## Proximity proteome of the RNA-binding protein HDLBP (vigilin) by BioID in human HEK293 cells

HDLBP, also called vigilin, is a large KH-domain RNA-binding protein that sits at the endoplasmic reticulum and binds mRNAs encoding secreted and membrane proteins. Here it was fused to the promiscuous biotin ligase BirA* and expressed from a doxycycline-inducible locus in HEK293 Flp-In T-REx cells. Proteins that come close to the fusion are biotinylated and then captured on streptavidin beads. Induced cells are compared with uninduced cells given biotin, which capture background and naturally biotinylated proteins.

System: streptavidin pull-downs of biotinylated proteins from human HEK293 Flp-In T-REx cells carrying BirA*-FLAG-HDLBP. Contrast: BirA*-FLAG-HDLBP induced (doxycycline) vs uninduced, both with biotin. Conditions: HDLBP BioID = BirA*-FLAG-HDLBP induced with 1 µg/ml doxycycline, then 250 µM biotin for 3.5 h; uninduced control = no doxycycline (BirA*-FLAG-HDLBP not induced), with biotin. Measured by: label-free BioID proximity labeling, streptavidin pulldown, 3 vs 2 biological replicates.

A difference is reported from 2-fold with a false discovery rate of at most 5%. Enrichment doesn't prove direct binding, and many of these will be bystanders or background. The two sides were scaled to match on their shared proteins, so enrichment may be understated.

Of 665 proteins tested, 239 were enriched.

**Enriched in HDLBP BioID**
* Coronin-1B (CORO1B)  110x, 3/3 agree
* Interferon-induced protein with tetratricopeptide repeats 5 (IFIT5)  64x, 3/3 agree
* Eukaryotic translation initiation factor 5 (EIF5)  52x, 3/3 agree
* Gem-associated protein 5 (GEMIN5)  39x, 3/3 agree
* Cold shock domain-containing protein E1 (CSDE1)  37x, 3/3 agree
* SERPINE1 mRNA-binding protein 1 (SERBP1)  32x, 3/3 agree
* Coatomer subunit gamma-2 (COPG2)  24x, 3/3 agree
* Band 4.1-like protein 3 (EPB41L3)  24x, 3/3 agree
* GRB10-interacting GYF protein 2 (GIGYF2)  18x, 3/3 agree
* Src substrate cortactin (CTTN)  16x, 3/3 agree
* Ubiquitin-associated protein 2-like (UBAP2L)  16x, 3/3 agree
* Ubiquitin-associated protein 2 (UBAP2)  14x, 3/3 agree
* Eukaryotic translation initiation factor 4E type 2 (EIF4E2)  13x, 3/3 agree
* Ras GTPase-activating protein-binding protein 1 (G3BP1)  13x, 3/3 agree
* T-complex protein 1 subunit theta (CCT8)  12x, 3/3 agree
* La-related protein 1 (LARP1)  12x, 3/3 agree
* FMR1-interacting protein NUFIP2 (NUFIP2)  12x, 3/3 agree
* Serine-threonine kinase receptor-associated protein (STRAP)  12x, 3/3 agree
* Ataxin-2-like protein (ATXN2L)  12x, 3/3 agree
* Myocardin-related transcription factor B (MRTFB)  11x, 3/3 agree
* RuvB-like 2 (RUVBL2)  9.2x, 3/3 agree
* 3'-5' RNA helicase YTHDC2 (YTHDC2)  8.7x, 3/3 agree
* Pericentriolar material 1 protein (PCM1)  7.8x, 3/3 agree
* Fatty acid synthase (FASN)  7.5x, 3/3 agree
* Serine/threonine-protein phosphatase PP1-alpha catalytic subunit (PPP1CA)  7.3x, 3/3 agree
* Serine/threonine-protein phosphatase PGAM5, mitochondrial (PGAM5)  7.1x, 3/3 agree
* Regulator of nonsense transcripts 1 (UPF1)  6.3x, 3/3 agree
* Double-stranded RNA-binding protein Staufen homolog 1 (STAU1)  5.8x, 3/3 agree
* E3 SUMO-protein ligase RanBP2 (RANBP2)  5.8x, 3/3 agree
* Ubiquitin carboxyl-terminal hydrolase 10 (USP10)  5.7x, 3/3 agree
* Nucleosome assembly protein 1-like 1 (NAP1L1)  5.4x, 3/3 agree
* Vigilin (HDLBP)  5.3x, 3/3 agree
* CCR4-NOT transcription complex subunit 1 (CNOT1)  4.9x, 3/3 agree
* Ubiquitin carboxyl-terminal hydrolase 9X (USP9X/USP9Y)  4.9x, 3/3 agree
* Filamin-A (FLNA)  4.8x, 3/3 agree
* T-complex protein 1 subunit beta (CCT2)  4.6x, 3/3 agree
* E3 ubiquitin/ISG15 ligase TRIM25 (TRIM25)  4.4x, 3/3 agree
* Signal transducer and activator of transcription 1-alpha/beta (STAT1)  4.4x, 3/3 agree
* Protein LSM12 (LSM12)  4.4x, 3/3 agree
* 26S proteasome regulatory subunit 7 (PSMC2)  4.2x, 3/3 agree
* Tryptophan--tRNA ligase, cytoplasmic (WARS1)  3.5x, 3/3 agree
* AP-3 complex subunit beta-1 (AP3B1)  3.3x, 3/3 agree
* Endoplasmic reticulum chaperone BiP (HSPA5)  3.1x, 3/3 agree
* YTH domain-containing family protein 1 (YTHDF1)  2.5x, 3/3 agree
* Nucleoside diphosphate kinase B (NME2/NME2P1)  2.5x, 3/3 agree
* Segment polarity protein dishevelled homolog DVL-2 (DVL2)  2.4x, 3/3 agree
* Polyadenylate-binding protein 4 (PABPC4)  2.4x, 3/3 agree
* Large ribosomal subunit protein eL22 (RPL22)  2.2x, 3/3 agree
* CTP synthase 1 (CTPS1)  2x, 3/3 agree

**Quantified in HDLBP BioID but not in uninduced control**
* Autophagy-related protein 2 homolog B (ATG2B)  3/3 replicates
* Signal recognition particle subunit SRP68 (SRP68)  3/3 replicates
* Uncharacterized protein C1orf198 (C1orf198)  3/3 replicates
* WW domain-containing oxidoreductase (WWOX)  3/3 replicates
* Centrosomal protein of 170 kDa (CEP170)  3/3 replicates
* 28 kDa heat- and acid-stable phosphoprotein (PDAP1)  3/3 replicates
* Eukaryotic translation initiation factor 2A (EIF2A)  3/3 replicates
* Endophilin-B2 (SH3GLB2)  3/3 replicates
* Dihydropyrimidinase-related protein 5 (DPYSL5)  3/3 replicates
* G patch domain-containing protein 1 (GPATCH1)  3/3 replicates
* Dihydropyrimidinase-related protein 2 (DPYSL2)  3/3 replicates
* Afadin (AFDN)  3/3 replicates
* Inhibitor of Bruton tyrosine kinase (IBTK)  3/3 replicates
* RNA-binding protein FXR1 (FXR1)  3/3 replicates
* Tudor domain-containing protein 3 (TDRD3)  3/3 replicates
* Activating signal cointegrator 1 complex subunit 3 (ASCC3)  3/3 replicates
* Arpin (ARPIN)  3/3 replicates
* Signal transducer and activator of transcription 3 (STAT3)  3/3 replicates
* DNA topoisomerase 3-beta-1 (TOP3B)  3/3 replicates
* Heat shock 70 kDa protein 4 (HSPA4)  3/3 replicates
* E3 ubiquitin-protein ligase ZNF598 (ZNF598)  3/3 replicates
* Dihydropyrimidinase-related protein 4 (DPYSL4)  3/3 replicates
* BRCA1-associated protein (BRAP)  3/3 replicates
* WD repeat domain phosphoinositide-interacting protein 2 (WIPI2)  3/3 replicates
* Programmed cell death protein 5 (PDCD5)  3/3 replicates
* Bifunctional phosphoribosylaminoimidazole carboxylase/phosphoribosylaminoimidazole succinocarboxamide synthetase (PAICS)  3/3 replicates
* Heat shock protein 105 kDa (HSPH1)  3/3 replicates
* PDZ and LIM domain protein 1 (PDLIM1)  3/3 replicates
* Deubiquitinating protein VCPIP1 (VCPIP1)  3/3 replicates
* Calponin-3 (CNN3)  3/3 replicates
* Jupiter microtubule associated homolog 2 (JPT2)  3/3 replicates
* Retinal dehydrogenase 2 (ALDH1A2)  3/3 replicates
* Drebrin-like protein (DBNL)  3/3 replicates
* Proliferation-associated protein 2G4 (PA2G4)  3/3 replicates
* Caldesmon (CALD1)  3/3 replicates
* Interleukin-1 receptor-associated kinase 1 (IRAK1)  3/3 replicates
* Microtubule-associated protein RP/EB family member 2 (MAPRE2)  3/3 replicates
* Tight junction protein 2 (TJP2)  3/3 replicates
* Protein ecdysoneless homolog (ECD)  3/3 replicates
* ADP-ribosylation factor GTPase-activating protein 1 (ARFGAP1)  3/3 replicates
* Stathmin (STMN1)  3/3 replicates
* ATP-dependent RNA helicase DHX29 (DHX29)  3/3 replicates
* Leucine zipper protein 1 (LUZP1)  3/3 replicates
* Dihydropyrimidinase-related protein 3 (DPYSL3)  3/3 replicates
* La-related protein 4B (LARP4B)  3/3 replicates
* Fragile X messenger ribonucleoprotein 1 (FMR1)  3/3 replicates
* Coiled-coil domain-containing protein 43 (CCDC43)  3/3 replicates
* Ataxin-2 (ATXN2)  3/3 replicates
* F-actin-capping protein subunit beta (CAPZB)  3/3 replicates
* Synaptosomal-associated protein 29 (SNAP29)  3/3 replicates
* Serine/threonine-protein phosphatase 6 regulatory ankyrin repeat subunit C (ANKRD52)  3/3 replicates
* Probable serine carboxypeptidase CPVL (CPVL)  3/3 replicates
* Acyl-protein thioesterase 2 (LYPLA2)  3/3 replicates
* ADP-sugar pyrophosphatase (NUDT5)  3/3 replicates
* Nucleosome assembly protein 1-like 4 (NAP1L4)  3/3 replicates
* Protein CIP2A (CIP2A)  3/3 replicates
* Stromal membrane-associated protein 1 (SMAP1)  3/3 replicates
* Ankyrin repeat and SAM domain-containing protein 1A (ANKS1A)  3/3 replicates
* Phosphoglycerate mutase 1 (PGAM1/PGAM2)  3/3 replicates
* Segment polarity protein dishevelled homolog DVL-1 (DVL1/DVL1P1)  3/3 replicates
* Kinesin light chain 1 (KLC1)  3/3 replicates
* Protein SGT1 homolog (SUGT1)  3/3 replicates
* Phosphatidylinositide phosphatase SAC2 (INPP5F)  3/3 replicates
* Thioredoxin-like protein 1 (TXNL1)  3/3 replicates
* Myosin light polypeptide 6 (MYL6)  3/3 replicates
* Small nuclear ribonucleoprotein E (SNRPE)  3/3 replicates
* Microtubule-associated protein RP/EB family member 1 (MAPRE1)  3/3 replicates
* Acyl-coenzyme A thioesterase 1 (ACOT1/ACOT2)  3/3 replicates
* Charged multivesicular body protein 2b (CHMP2B)  3/3 replicates
* COMM domain-containing protein 8 (COMMD8)  3/3 replicates
* Trichoplein keratin filament-binding protein (TCHP)  3/3 replicates
* Protein LTV1 homolog (LTV1)  3/3 replicates
* Coiled-coil domain-containing protein 124 (CCDC124)  3/3 replicates
* Plastin-2 (LCP1)  3/3 replicates
* Inositol polyphosphate 5-phosphatase OCRL (OCRL)  3/3 replicates
* Pumilio homolog 1 (PUM1)  3/3 replicates
* Cytosolic carboxypeptidase 1 (AGTPBP1)  3/3 replicates
* F-actin-capping protein subunit alpha-1 (CAPZA1)  3/3 replicates
* WD repeat-containing protein 11 (WDR11)  3/3 replicates
* Transcription initiation factor TFIID subunit 7 (TAF7)  3/3 replicates
* Trinucleotide repeat-containing gene 6B protein (TNRC6B)  3/3 replicates
* MAP7 domain-containing protein 3 (MAP7D3)  3/3 replicates
* RNA polymerase II-associated protein 3 (RPAP3)  3/3 replicates
* Disks large-associated protein 5 (DLGAP5)  3/3 replicates
* HAUS augmin-like complex subunit 6 (HAUS6)  3/3 replicates
* C-Jun-amino-terminal kinase-interacting protein 4 (SPAG9)  3/3 replicates
* PAS domain-containing serine/threonine-protein kinase (PASK)  3/3 replicates
* Coiled-coil domain-containing protein 25 (CCDC25)  3/3 replicates
* DnaJ homolog subfamily B member 1 (DNAJB1)  3/3 replicates
* Serine/threonine-protein kinase 38 (STK38)  3/3 replicates
* SH2/SH3 adapter protein NCK1 (NCK1)  3/3 replicates
* Caprin-1 (CAPRIN1)  3/3 replicates
* Dual specificity mitogen-activated protein kinase kinase 1 (MAP2K1)  3/3 replicates
* Elongator complex protein 6 (ELP6)  3/3 replicates
* Serine/threonine-protein kinase 4 (STK4)  3/3 replicates
* Mitotic checkpoint serine/threonine-protein kinase BUB1 beta (BUB1B)  3/3 replicates
* Septin-7 (SEPTIN7)  3/3 replicates
* CCR4-NOT transcription complex subunit 10 (CNOT10)  3/3 replicates
* Protein CDV3 homolog (CDV3)  3/3 replicates
* Small ribosomal subunit protein eS28 (RPS28)  3/3 replicates
* EF-hand domain-containing protein D1 (EFHD1)  3/3 replicates
* Septin-9 (SEPTIN9)  3/3 replicates
* Eukaryotic translation initiation factor 4E (EIF4E)  3/3 replicates
* Nucleoside diphosphate kinase homolog 7 (NME7)  3/3 replicates
* PIH1 domain-containing protein 1 (PIH1D1)  3/3 replicates
* Eukaryotic translation initiation factor 4E transporter (EIF4ENIF1)  3/3 replicates
* Rho GTPase-activating protein 35 (ARHGAP35)  3/3 replicates
* Septin-11 (SEPTIN11)  3/3 replicates
* Glycylpeptide N-tetradecanoyltransferase 1 (NMT1)  3/3 replicates
* Phosphatidylinositol 5-phosphate 4-kinase type-2 gamma (PIP4K2C)  3/3 replicates
* Coiled-coil domain-containing protein 85C (CCDC85C)  3/3 replicates
* KN motif and ankyrin repeat domain-containing protein 2 (KANK2)  3/3 replicates
* Protein arginine N-methyltransferase 7 (PRMT7)  3/3 replicates
* Numb-like protein (NUMBL)  3/3 replicates
* TRAF2 and NCK-interacting protein kinase (TNIK)  3/3 replicates
* Myeloid leukemia factor 2 (MLF2)  3/3 replicates
* WD repeat domain phosphoinositide-interacting protein 4 (WDR45)  3/3 replicates
* Partner of Y14 and mago (PYM1)  3/3 replicates
* Syntenin-1 (SDCBP)  3/3 replicates
* Tubulin-folding cofactor B (TBCB)  3/3 replicates
* NEDD4-binding protein 1 (N4BP1)  3/3 replicates
* Calmodulin-regulated spectrin-associated protein 1 (CAMSAP1)  3/3 replicates
* Synaptojanin-1 (SYNJ1)  3/3 replicates
* Jupiter microtubule associated homolog 1 (JPT1)  3/3 replicates
* NEDD8-conjugating enzyme Ubc12 (UBE2M)  3/3 replicates
* SEC23-interacting protein (SEC23IP)  3/3 replicates
* Ribonucleoside-diphosphate reductase subunit M2 (RRM2)  3/3 replicates
* Zinc finger CCCH domain-containing protein 15 (ZC3H15)  3/3 replicates
* Large subunit GTPase 1 homolog (LSG1)  3/3 replicates
* Protein phosphatase methylesterase 1 (PPME1)  3/3 replicates
* Multifunctional methyltransferase subunit TRM112-like protein (TRMT112)  3/3 replicates
* Apoptosis-stimulating of p53 protein 2 (TP53BP2)  3/3 replicates
* Testin (TES)  3/3 replicates
* Protein deacetylase HDAC6 (HDAC6)  3/3 replicates
* Phosphatidylinositol-3,5-bisphosphate 3-phosphatase MTMR6 (MTMR6)  3/3 replicates
* Aldehyde dehydrogenase family 3 member A2 (ALDH3A2)  3/3 replicates
* Synapse-associated protein 1 (SYAP1)  3/3 replicates
* Alpha-adducin (ADD1)  3/3 replicates
* WD repeat domain-containing protein 83 (WDR83)  3/3 replicates
* Amyloid beta precursor protein binding family B member 1 (APBB1)  3/3 replicates
* Serine/threonine-protein kinase PAK 4 (PAK4)  3/3 replicates
* Epidermal growth factor receptor substrate 15 (EPS15)  3/3 replicates
* La-related protein 1B (LARP1B)  3/3 replicates
* Elongation factor 1-beta (EEF1B2)  3/3 replicates
* Plastin-3 (PLS3)  3/3 replicates
* Heat shock 70 kDa protein 4L (HSPA4L)  3/3 replicates
* Centrosomal protein of 55 kDa (CEP55)  3/3 replicates
* Ubiquitin carboxyl-terminal hydrolase 16 (USP16)  3/3 replicates
* Nonsense-mediated mRNA decay factor SMG7 (SMG7)  3/3 replicates
* Pleckstrin homology domain-containing family A member 1 (PLEKHA1)  3/3 replicates
* DENN domain-containing protein 4C (DENND4C)  3/3 replicates
* Signal recognition particle subunit SRP54 (SRP54)  3/3 replicates
* Prefoldin subunit 2 (PFDN2)  3/3 replicates
* Transcription factor p65 (RELA)  3/3 replicates
* Spindle and kinetochore-associated protein 3 (SKA3)  3/3 replicates
* Fermitin family homolog 2 (FERMT2)  3/3 replicates
* CCR4-NOT transcription complex subunit 11 (CNOT11)  3/3 replicates
* Endoribonuclease Dicer (DICER1)  3/3 replicates
* WD repeat-containing protein 44 (WDR44)  3/3 replicates
* NHL repeat-containing protein 2 (NHLRC2)  3/3 replicates
* Calcyclin-binding protein (CACYBP)  3/3 replicates
* Eukaryotic elongation factor 2 kinase (EEF2K)  3/3 replicates
* Poly(ADP-ribose) glycohydrolase (PARG)  3/3 replicates
* Mitogen-activated protein kinase kinase kinase kinase 5 (MAP4K5)  3/3 replicates
* GPN-loop GTPase 1 (GPN1)  3/3 replicates
* Nuclear pore complex protein Nup88 (NUP88)  3/3 replicates
* Creatine kinase B-type (CKB)  3/3 replicates
* YTH domain-containing family protein 3 (YTHDF3)  3/3 replicates
* Nuclear protein localization protein 4 homolog (NPLOC4)  3/3 replicates
* BAG family molecular chaperone regulator 3 (BAG3)  3/3 replicates
* mRNA-decapping enzyme 1A (DCP1A)  3/3 replicates
* ATP-binding cassette sub-family F member 3 (ABCF3)  3/3 replicates
* Phosphatidylinositol-3-phosphate phosphatase MTMR1 (MTMR1)  3/3 replicates
* Paladin (PALD1)  3/3 replicates
* Endophilin-A2 (SH3GL1)  3/3 replicates
* Eukaryotic peptide chain release factor GTP-binding subunit ERF3A (GSPT1/GSPT2)  3/3 replicates
* 26S proteasome non-ATPase regulatory subunit 8 (PSMD8)  3/3 replicates
* Zinc finger CCCH domain-containing protein 7A (ZC3H7A)  3/3 replicates
* Elongator complex protein 5 (ELP5)  3/3 replicates
* Arf-GAP domain and FG repeat-containing protein 1 (AGFG1)  3/3 replicates
* LIM and calponin homology domains-containing protein 1 (LIMCH1)  3/3 replicates
* Shootin-1 (SHTN1)  3/3 replicates
* Rab3 GTPase-activating protein non-catalytic subunit (RAB3GAP2)  3/3 replicates
* Coiled-coil and C2 domain-containing protein 1A (CC2D1A)  3/3 replicates
* Ubiquitin carboxyl-terminal hydrolase CYLD (CYLD)  3/3 replicates
* Perilipin-3 (PLIN3)  3/3 replicates
* Actin-related protein 2 (ACTR2)  3/3 replicates
* Thyroid receptor-interacting protein 6 (TRIP6)  3/3 replicates
* Ribonuclease P protein subunit p20 (POP7)  3/3 replicates
* Cleavage stimulation factor subunit 2 tau variant (CSTF2T)  3/3 replicates

Many of the enriched proteins bind mRNA or act in translation and RNA granules, among them G3BP1, UBAP2L, ATXN2L, NUFIP2, LARP1 and the translational repressor pair GIGYF2 and EIF4E2. The signal recognition particle subunit SRP68 was detected only with the induced bait, which fits a role at ER-bound ribosomes. Proximity labelling marks neighbours rather than direct binding partners, and the values reflect enrichment over background, not abundance in the cell.